## FAM172 family protein homolog Y75B8A.31 (Y75B8A.31), Caenorhabditis elegans

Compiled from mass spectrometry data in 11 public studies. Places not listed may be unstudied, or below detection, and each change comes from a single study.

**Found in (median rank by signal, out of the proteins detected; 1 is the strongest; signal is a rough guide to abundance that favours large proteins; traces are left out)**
- embryo | no. 1100 of 1900 (1 study)
- whole body | no. 2600 of 5200 (4 studies, 1600 to 3000)
- young adult | no. 3300 of 5200 (2 studies, 2900 to 3800)
- whole organism | no. 3400 of 5100 (3 studies, 2100 to 3500)

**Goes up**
- vhl-1(ok161) mutant vs wild type — young adult Caenorhabditis elegans worms — 2.1-fold (n=3)

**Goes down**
- adult day 10 vs adult day 1 — single whole adult Caenorhabditis elegans worms — 3.7-fold (n=10)
- adult day 5 vs adult day 1 — single whole adult Caenorhabditis elegans worms — 2.9-fold (n=11)